## NTRB (Thioredoxin reductase NTRB), Oryza sativa [Q6ZFU6]

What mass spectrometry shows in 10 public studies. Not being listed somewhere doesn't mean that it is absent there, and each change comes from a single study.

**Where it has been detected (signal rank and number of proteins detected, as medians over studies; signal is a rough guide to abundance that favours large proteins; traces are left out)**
shoot: no. 480 of 4300 (1 study)
shoot (Oryza sativa with Rhizoctonia solani): no. 490 of 4300 (1 study)
cultured cells: no. 470 of 1900 (1 study)
leaf (Oryza sativa with Magnaporthe oryzae): no. 550 of 2300 (1 study)
seedling: no. 940 of 4200 (1 study)
anther: no. 810 of 1700 (1 study)
leaf: no. 1800 of 6800 (6 studies, 540 to 3800)
seed: no. 2000 of 6000 (1 study)

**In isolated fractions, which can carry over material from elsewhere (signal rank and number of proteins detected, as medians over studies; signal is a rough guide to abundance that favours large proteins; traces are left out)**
shoot, extracellular vesicles: no. 1100 of 3900 (1 study)

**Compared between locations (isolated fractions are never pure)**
seed vs leaf — Oryza sativa — 2.6x lower (n=3)